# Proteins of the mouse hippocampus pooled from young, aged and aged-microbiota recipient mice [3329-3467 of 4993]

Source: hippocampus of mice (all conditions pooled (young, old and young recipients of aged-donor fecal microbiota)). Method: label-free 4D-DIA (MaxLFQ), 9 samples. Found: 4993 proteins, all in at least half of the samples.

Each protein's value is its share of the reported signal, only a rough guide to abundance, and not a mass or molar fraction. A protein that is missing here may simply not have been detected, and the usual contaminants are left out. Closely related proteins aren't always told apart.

{"gene": "Ylpm1", "protein_id": "Q9R0I7", "description": "YLP motif-containing protein 1", "amount (ppm)": 17, "found_in": "9/9"}
{"gene": "Gal3st3", "protein_id": "P61315", "description": "Galactose-3-O-sulfotransferase 3", "amount (ppm)": 17, "found_in": "9/9"}
{"gene": "Niban2", "protein_id": "Q8R1F1", "description": "Protein Niban 2", "amount (ppm)": 17, "found_in": "9/9"}
{"gene": "Wdr82", "protein_id": "Q8BFQ4", "description": "WD repeat-containing protein 82", "amount (ppm)": 17, "found_in": "9/9"}
{"gene": "Adissp", "protein_id": "Q9D1K7", "description": "Adipose-secreted signaling protein", "amount (ppm)": 17, "found_in": "9/9"}
{"gene": "Sec63", "protein_id": "Q8VHE0", "description": "Translocation protein SEC63 homolog", "amount (ppm)": 17, "found_in": "9/9"}
{"gene": "Syap1", "protein_id": "Q9D5V6", "description": "Synapse-associated protein 1", "amount (ppm)": 17, "found_in": "9/9"}
{"gene": "Slc13a5", "protein_id": "Q67BT3", "description": "Na(+)/citrate cotransporter", "amount (ppm)": 17, "found_in": "9/9"}
{"gene": "Mrpl50", "protein_id": "Q8VDT9", "description": "Large ribosomal subunit protein mL50", "amount (ppm)": 17, "found_in": "9/9"}
{"gene": "Cmtr1", "protein_id": "Q9DBC3", "description": "Cap-specific mRNA (nucleoside-2'-O-)-methyltransferase 1", "amount (ppm)": 17, "found_in": "9/9"}
{"gene": "Slc25a29", "protein_id": "Q8BL03", "description": "Mitochondrial basic amino acids transporter", "amount (ppm)": 17, "found_in": "9/9"}
{"gene": "Nckap1l", "protein_id": "Q8K1X4", "description": "Nck-associated protein 1-like", "amount (ppm)": 17, "found_in": "9/9"}
{"gene": "Mvb12b", "protein_id": "Q6KAU4", "description": "Multivesicular body subunit 12B", "amount (ppm)": 17, "found_in": "9/9"}
{"gene": "Fmr1", "protein_id": "P35922", "description": "Fragile X messenger ribonucleoprotein 1", "amount (ppm)": 17, "found_in": "9/9"}
{"gene": "Elmo1", "protein_id": "Q8BPU7", "description": "Engulfment and cell motility protein 1", "amount (ppm)": 17, "found_in": "9/9"}
{"gene": "Pde10a", "protein_id": "Q8CA95", "description": "cAMP and cAMP-inhibited cGMP 3',5'-cyclic phosphodiesterase 10A", "amount (ppm)": 17, "found_in": "9/9"}
{"gene": "Acin1", "protein_id": "Q9JIX8", "description": "Apoptotic chromatin condensation inducer in the nucleus", "amount (ppm)": 17, "found_in": "9/9"}
{"gene": "Abca2", "protein_id": "P41234", "description": "ATP-binding cassette sub-family A member 2", "amount (ppm)": 17, "found_in": "9/9"}
{"gene": "Stk4", "protein_id": "Q9JI11", "description": "Serine/threonine-protein kinase 4", "amount (ppm)": 17, "found_in": "9/9"}
{"gene": "Nxf1", "protein_id": "Q99JX7", "description": "Nuclear RNA export factor 1", "amount (ppm)": 17, "found_in": "9/9"}
{"gene": "Dhrs13", "protein_id": "Q5SS80", "description": "Dehydrogenase/reductase SDR family member 13", "amount (ppm)": 17, "found_in": "9/9"}
{"gene": "Stat1", "protein_id": "P42225", "description": "Signal transducer and activator of transcription 1", "amount (ppm)": 17, "found_in": "9/9"}
{"gene": "Inpp5a", "protein_id": "Q7TNC9", "description": "Inositol polyphosphate-5-phosphatase A", "amount (ppm)": 17, "found_in": "9/9"}
{"gene": "Cryzl2", "protein_id": "Q3UNZ8", "description": "Quinone oxidoreductase-like protein 2", "amount (ppm)": 17, "found_in": "9/9"}
{"gene": "Chn1", "protein_id": "Q91V57", "description": "N-chimaerin", "amount (ppm)": 17, "found_in": "9/9"}
{"gene": "Polr2c", "protein_id": "P97760", "description": "DNA-directed RNA polymerase II subunit RPB3", "amount (ppm)": 17, "found_in": "9/9"}
{"gene": "Ccz1", "protein_id": "Q8C1Y8", "description": "Vacuolar fusion protein CCZ1 homolog", "amount (ppm)": 17, "found_in": "9/9"}
{"gene": "Map9", "protein_id": "Q3TRR0", "description": "Microtubule-associated protein 9", "amount (ppm)": 17, "found_in": "9/9"}
{"gene": "Rusf1", "protein_id": "Q91W34", "description": "RUS family member 1", "amount (ppm)": 17, "found_in": "9/9"}
{"gene": "Psme3ip1", "protein_id": "Q91WE2", "description": "PSME3-interacting protein", "amount (ppm)": 17, "found_in": "9/9"}
{"gene": "Tenm1", "protein_id": "Q9WTS4", "description": "Teneurin-1", "amount (ppm)": 17, "found_in": "9/9"}
{"gene": "Lactb2", "protein_id": "Q99KR3", "description": "Endoribonuclease LACTB2", "amount (ppm)": 17, "found_in": "9/9"}
{"gene": "Gstm4", "protein_id": "Q8R5I6", "description": "Glutathione S-transferase Mu 4", "amount (ppm)": 17, "found_in": "8/9"}
{"gene": "Clmn", "protein_id": "Q8C5W0", "description": "Calmin", "amount (ppm)": 17, "found_in": "9/9"}
{"gene": "Tgm2", "protein_id": "P21981", "description": "Protein-glutamine gamma-glutamyltransferase 2", "amount (ppm)": 17, "found_in": "9/9"}
{"gene": "Sparc", "protein_id": "P07214", "description": "SPARC", "amount (ppm)": 17, "found_in": "9/9"}
{"gene": "Bag2", "protein_id": "Q91YN9", "description": "BAG family molecular chaperone regulator 2", "amount (ppm)": 17, "found_in": "9/9"}
{"gene": "Cdc34", "protein_id": "Q8CFI2", "description": "Ubiquitin-conjugating enzyme E2 R1", "amount (ppm)": 17, "found_in": "9/9"}
{"gene": "Ptbp3", "protein_id": "Q8BHD7", "description": "Polypyrimidine tract-binding protein 3", "amount (ppm)": 17, "found_in": "9/9"}
{"gene": "Thoc6", "protein_id": "Q5U4D9", "description": "THO complex subunit 6 homolog", "amount (ppm)": 17, "found_in": "9/9"}
{"gene": "Ephb3", "protein_id": "P54754", "description": "Ephrin type-B receptor 3", "amount (ppm)": 17, "found_in": "9/9"}
{"gene": "Htatsf1", "protein_id": "Q8BGC0", "description": "17S U2 SnRNP complex component HTATSF1", "amount (ppm)": 17, "found_in": "9/9"}
{"gene": "Adnp", "protein_id": "Q9Z103", "description": "Activity-dependent neuroprotector homeobox protein", "amount (ppm)": 17, "found_in": "9/9"}
{"gene": "Eef1akmt2", "protein_id": "Q9D853", "description": "EEF1A lysine methyltransferase 2", "amount (ppm)": 17, "found_in": "9/9"}
{"gene": "Esyt1", "protein_id": "Q3U7R1", "description": "Extended synaptotagmin-1", "amount (ppm)": 17, "found_in": "9/9"}
{"gene": "Washc4", "protein_id": "Q3UMB9", "description": "WASH complex subunit 4", "amount (ppm)": 17, "found_in": "9/9"}
{"gene": "Agtpbp1", "protein_id": "Q641K1", "description": "Cytosolic carboxypeptidase 1", "amount (ppm)": 17, "found_in": "9/9"}
{"gene": "Vti1b", "protein_id": "O88384", "description": "Vesicle transport through interaction with t-SNAREs homolog 1B", "amount (ppm)": 17, "found_in": "9/9"}
{"gene": "Pdcd4", "protein_id": "Q61823", "description": "Programmed cell death protein 4", "amount (ppm)": 17, "found_in": "9/9"}
{"gene": "Snx13", "protein_id": "Q6PHS6", "description": "Sorting nexin-13", "amount (ppm)": 17, "found_in": "9/9"}
{"gene": "Sema4d", "protein_id": "O09126", "description": "Semaphorin-4D", "amount (ppm)": 17, "found_in": "9/9"}
{"gene": "Ehbp1", "protein_id": "Q69ZW3", "description": "EH domain-binding protein 1", "amount (ppm)": 17, "found_in": "9/9"}
{"gene": "Spryd4", "protein_id": "Q91WK1", "description": "SPRY domain-containing protein 4", "amount (ppm)": 17, "found_in": "9/9"}
{"gene": "Tmem38a", "protein_id": "Q3TMP8", "description": "Trimeric intracellular cation channel type A", "amount (ppm)": 17, "found_in": "7/9"}
{"gene": "Gskip", "protein_id": "Q8BGR8", "description": "GSK3B-interacting protein", "amount (ppm)": 17, "found_in": "9/9"}
{"gene": "Jph1", "protein_id": "Q9ET80", "description": "Junctophilin-1", "amount (ppm)": 17, "found_in": "9/9"}
{"gene": "Pcmtd1", "protein_id": "P59913", "description": "Protein-L-isoaspartate O-methyltransferase domain-containing protein 1", "amount (ppm)": 17, "found_in": "9/9"}
{"gene": "Nadk", "protein_id": "P58058", "description": "NAD kinase", "amount (ppm)": 17, "found_in": "9/9"}
{"gene": "Sash1", "protein_id": "P59808", "description": "SAM and SH3 domain-containing protein 1", "amount (ppm)": 17, "found_in": "9/9"}
{"gene": "Tmem119", "protein_id": "Q8R138", "description": "Transmembrane protein 119", "amount (ppm)": 17, "found_in": "9/9"}
{"gene": "Git2", "protein_id": "Q9JLQ2", "description": "ARF GTPase-activating protein GIT2", "amount (ppm)": 17, "found_in": "9/9"}
{"gene": "Tiam2", "protein_id": "Q6ZPF3", "description": "Rho guanine nucleotide exchange factor TIAM2", "amount (ppm)": 17, "found_in": "9/9"}
{"gene": "Golga1", "protein_id": "Q9CW79", "description": "Golgin subfamily A member 1", "amount (ppm)": 17, "found_in": "9/9"}
{"gene": "Mrpl43", "protein_id": "Q99N89", "description": "Large ribosomal subunit protein mL43", "amount (ppm)": 17, "found_in": "9/9"}
{"gene": "Smyd2", "protein_id": "Q8R5A0", "description": "N-lysine methyltransferase SMYD2", "amount (ppm)": 17, "found_in": "9/9"}
{"gene": "Gmpr2", "protein_id": "Q99L27", "description": "GMP reductase 2", "amount (ppm)": 17, "found_in": "9/9"}
{"gene": "Stk11", "protein_id": "Q9WTK7", "description": "Serine/threonine-protein kinase STK11", "amount (ppm)": 16, "found_in": "9/9"}
{"gene": "Galk2", "protein_id": "Q68FH4", "description": "N-acetylgalactosamine kinase", "amount (ppm)": 16, "found_in": "9/9"}
{"gene": "Dusp3", "protein_id": "Q9D7X3", "description": "Dual specificity protein phosphatase 3", "amount (ppm)": 16, "found_in": "9/9"}
{"gene": "Lrba", "protein_id": "Q9ESE1", "description": "Lipopolysaccharide-responsive and beige-like anchor protein", "amount (ppm)": 16, "found_in": "9/9"}
{"gene": "Pde8b", "protein_id": "E9Q4S1", "description": "High affinity cAMP-specific and IBMX-insensitive 3',5'-cyclic phosphodiesterase 8B", "amount (ppm)": 16, "found_in": "9/9"}
{"gene": "Pik3r1", "protein_id": "P26450", "description": "Phosphatidylinositol 3-kinase regulatory subunit alpha", "amount (ppm)": 16, "found_in": "9/9"}
{"gene": "Carmil1", "protein_id": "Q6EDY6", "description": "F-actin-uncapping protein LRRC16A", "amount (ppm)": 16, "found_in": "9/9"}
{"gene": "Rb1cc1", "protein_id": "Q9ESK9", "description": "RB1-inducible coiled-coil protein 1", "amount (ppm)": 16, "found_in": "9/9"}
{"gene": "Folr1", "protein_id": "P35846", "description": "Folate receptor alpha", "amount (ppm)": 16, "found_in": "5/9"}
{"gene": "Usp39", "protein_id": "Q3TIX9", "description": "Ubiquitin carboxyl-terminal hydrolase 39", "amount (ppm)": 16, "found_in": "9/9"}
{"gene": "Terf2ip", "protein_id": "Q91VL8", "description": "Telomeric repeat-binding factor 2-interacting protein 1", "amount (ppm)": 16, "found_in": "8/9"}
{"gene": "Cnst", "protein_id": "Q8CBC4", "description": "Consortin", "amount (ppm)": 16, "found_in": "9/9"}
{"gene": "Bltp1", "protein_id": "A2AAE1", "description": "Bridge-like lipid transfer protein family member 1", "amount (ppm)": 16, "found_in": "9/9"}
{"gene": "Bcas2", "protein_id": "Q9D287", "description": "Pre-mRNA-splicing factor SPF27", "amount (ppm)": 16, "found_in": "9/9"}
{"gene": "Trip12", "protein_id": "G5E870", "description": "E3 ubiquitin-protein ligase TRIP12", "amount (ppm)": 16, "found_in": "9/9"}
{"gene": "Amacr", "protein_id": "O09174", "description": "Alpha-methylacyl-CoA racemase", "amount (ppm)": 16, "found_in": "9/9"}
{"gene": "Elp5", "protein_id": "Q99L85", "description": "Elongator complex protein 5", "amount (ppm)": 16, "found_in": "9/9"}
{"gene": "Denr", "protein_id": "Q9CQJ6", "description": "Density-regulated protein", "amount (ppm)": 16, "found_in": "9/9"}
{"gene": "N4bp1", "protein_id": "Q6A037", "description": "NEDD4-binding protein 1", "amount (ppm)": 16, "found_in": "9/9"}
{"gene": "Lin7b", "protein_id": "O88951", "description": "Protein lin-7 homolog B", "amount (ppm)": 16, "found_in": "9/9"}
{"gene": "Itgam", "protein_id": "P05555", "description": "Integrin alpha-M", "amount (ppm)": 16, "found_in": "9/9"}
{"gene": "Heatr5b", "protein_id": "Q8C547", "description": "HEAT repeat-containing protein 5B", "amount (ppm)": 16, "found_in": "9/9"}
{"gene": "Znf638", "protein_id": "Q61464", "description": "Zinc finger protein 638", "amount (ppm)": 16, "found_in": "9/9"}
{"gene": "Afg1l", "protein_id": "Q3V384", "description": "AFG1-like ATPase", "amount (ppm)": 16, "found_in": "9/9"}
{"gene": "Mef2d", "protein_id": "Q63943", "description": "Myocyte-specific enhancer factor 2D", "amount (ppm)": 16, "found_in": "9/9"}
{"gene": "Fam91a1", "protein_id": "Q3UVG3", "description": "Protein FAM91A1", "amount (ppm)": 16, "found_in": "9/9"}
{"gene": "Smarca4", "protein_id": "Q3TKT4", "description": "SWI/SNF-related matrix-associated actin-dependent regulator of chromatin subfamily A member 4", "amount (ppm)": 16, "found_in": "9/9"}
{"gene": "Arhgap5", "protein_id": "P97393", "description": "Rho GTPase-activating protein 5", "amount (ppm)": 16, "found_in": "9/9"}
{"gene": "Commd7", "protein_id": "Q8BG94", "description": "COMM domain-containing protein 7", "amount (ppm)": 16, "found_in": "9/9"}
{"gene": "Smarce1", "protein_id": "O54941", "description": "SWI/SNF-related matrix-associated actin-dependent regulator of chromatin subfamily E member 1", "amount (ppm)": 16, "found_in": "9/9"}
{"gene": "D17h6s53e", "protein_id": "Q9Z1R4", "description": "Uncharacterized protein C6orf47 homolog", "amount (ppm)": 16, "found_in": "9/9"}
{"gene": "Mical1", "protein_id": "Q8VDP3", "description": "[F-actin]-monooxygenase MICAL1", "amount (ppm)": 16, "found_in": "9/9"}
{"gene": "Adpgk", "protein_id": "Q8VDL4", "description": "ADP-dependent glucokinase", "amount (ppm)": 16, "found_in": "9/9"}
{"gene": "Swap70", "protein_id": "Q6A028", "description": "Switch-associated protein 70", "amount (ppm)": 16, "found_in": "9/9"}
{"gene": "Trappc13", "protein_id": "Q3TIR1", "description": "Trafficking protein particle complex subunit 13", "amount (ppm)": 16, "found_in": "9/9"}
{"gene": "Lrfn3", "protein_id": "Q8BLY3", "description": "Leucine-rich repeat and fibronectin type-III domain-containing protein 3", "amount (ppm)": 16, "found_in": "9/9"}
{"gene": "Rnf123", "protein_id": "Q5XPI3", "description": "E3 ubiquitin-protein ligase RNF123", "amount (ppm)": 16, "found_in": "9/9"}
{"gene": "Lrrc4c", "protein_id": "Q8C031", "description": "Leucine-rich repeat-containing protein 4C", "amount (ppm)": 16, "found_in": "9/9"}
{"gene": "Magi3", "protein_id": "Q9EQJ9", "description": "Membrane-associated guanylate kinase, WW and PDZ domain-containing protein 3", "amount (ppm)": 16, "found_in": "9/9"}
{"gene": "Ester", "protein_id": "Q91V76", "description": "Ester hydrolase C11orf54 homolog", "amount (ppm)": 16, "found_in": "9/9"}
{"gene": "Katnal1", "protein_id": "Q8K0T4", "description": "Katanin p60 ATPase-containing subunit A-like 1", "amount (ppm)": 16, "found_in": "9/9"}
{"gene": "Mtrex", "protein_id": "Q9CZU3", "description": "Exosome RNA helicase MTR4", "amount (ppm)": 16, "found_in": "9/9"}
{"gene": "Hspa12b", "protein_id": "Q9CZJ2", "description": "Heat shock 70 kDa protein 12B", "amount (ppm)": 16, "found_in": "9/9"}
{"gene": "Fbxl20", "protein_id": "Q9CZV8", "description": "F-box/LRR-repeat protein 20", "amount (ppm)": 16, "found_in": "9/9"}
{"gene": "Commd1", "protein_id": "Q8K4M5", "description": "COMM domain-containing protein 1", "amount (ppm)": 16, "found_in": "9/9"}
{"gene": "Srsf6", "protein_id": "Q3TWW8", "description": "Serine/arginine-rich splicing factor 6", "amount (ppm)": 16, "found_in": "9/9"}
{"gene": "Pi4k2a", "protein_id": "Q2TBE6", "description": "Phosphatidylinositol 4-kinase type 2-alpha", "amount (ppm)": 16, "found_in": "9/9"}
{"gene": "Mindy1", "protein_id": "Q76LS9", "description": "Ubiquitin carboxyl-terminal hydrolase MINDY-1", "amount (ppm)": 16, "found_in": "9/9"}
{"gene": "Dab2ip", "protein_id": "Q3UHC7", "description": "Disabled homolog 2-interacting protein", "amount (ppm)": 16, "found_in": "9/9"}
{"gene": "Grb14", "protein_id": "Q9JLM9", "description": "Growth factor receptor-bound protein 14", "amount (ppm)": 16, "found_in": "9/9"}
{"gene": "Fads2", "protein_id": "Q9Z0R9", "description": "Acyl-CoA 6-desaturase", "amount (ppm)": 16, "found_in": "9/9"}
{"gene": "Strbp", "protein_id": "Q91WM1", "description": "Spermatid perinuclear RNA-binding protein", "amount (ppm)": 16, "found_in": "9/9"}
{"gene": "Fbxo42", "protein_id": "Q6PDJ6", "description": "F-box only protein 42", "amount (ppm)": 16, "found_in": "9/9"}
{"gene": "Cfdp1", "protein_id": "O88271", "description": "Craniofacial development protein 1", "amount (ppm)": 16, "found_in": "9/9"}
{"gene": "Rcn1", "protein_id": "Q05186", "description": "Reticulocalbin-1", "amount (ppm)": 16, "found_in": "9/9"}
{"gene": "Mrpl3", "protein_id": "Q99N95", "description": "Large ribosomal subunit protein uL3m", "amount (ppm)": 16, "found_in": "9/9"}
{"gene": "Chid1", "protein_id": "Q922Q9", "description": "Chitinase domain-containing protein 1", "amount (ppm)": 16, "found_in": "9/9"}
{"gene": "Fbxo4", "protein_id": "Q8CHQ0", "description": "F-box only protein 4", "amount (ppm)": 16, "found_in": "9/9"}
{"gene": "Supt16h", "protein_id": "Q920B9", "description": "FACT complex subunit SPT16", "amount (ppm)": 16, "found_in": "9/9"}
{"gene": "Lingo3", "protein_id": "Q6GQU6", "description": "Leucine-rich repeat and immunoglobulin-like domain-containing nogo receptor-interacting protein 3", "amount (ppm)": 16, "found_in": "9/9"}
{"gene": "Tmem198", "protein_id": "Q8BG75", "description": "Transmembrane protein 198", "amount (ppm)": 16, "found_in": "9/9"}
{"gene": "Robo1", "protein_id": "O89026", "description": "Roundabout homolog 1", "amount (ppm)": 16, "found_in": "9/9"}
{"gene": "Sec23b", "protein_id": "Q9D662", "description": "Protein transport protein Sec23B", "amount (ppm)": 16, "found_in": "9/9"}
{"gene": "Nup133", "protein_id": "Q8R0G9", "description": "Nuclear pore complex protein Nup133", "amount (ppm)": 16, "found_in": "9/9"}
{"gene": "Zyx", "protein_id": "Q62523", "description": "Zyxin", "amount (ppm)": 16, "found_in": "9/9"}
{"gene": "Stambpl1", "protein_id": "Q76N33", "description": "AMSH-like protease", "amount (ppm)": 16, "found_in": "9/9"}
{"gene": "Tapt1", "protein_id": "Q4VBD2", "description": "Transmembrane anterior posterior transformation protein 1", "amount (ppm)": 16, "found_in": "9/9"}
{"gene": "Uvrag", "protein_id": "Q8K245", "description": "UV radiation resistance-associated protein", "amount (ppm)": 16, "found_in": "9/9"}
{"gene": "Myrip", "protein_id": "Q8K3I4", "description": "Rab effector MyRIP", "amount (ppm)": 16, "found_in": "9/9"}
{"gene": "Plcb3", "protein_id": "P51432", "description": "1-phosphatidylinositol 4,5-bisphosphate phosphodiesterase beta-3", "amount (ppm)": 16, "found_in": "9/9"}
{"gene": "Ache", "protein_id": "P21836", "description": "Acetylcholinesterase", "amount (ppm)": 16, "found_in": "9/9"}
{"gene": "Fgfr1", "protein_id": "P16092", "description": "Fibroblast growth factor receptor 1", "amount (ppm)": 16, "found_in": "9/9"}
{"gene": "Tbc1d1", "protein_id": "Q60949", "description": "TBC1 domain family member 1", "amount (ppm)": 16, "found_in": "9/9"}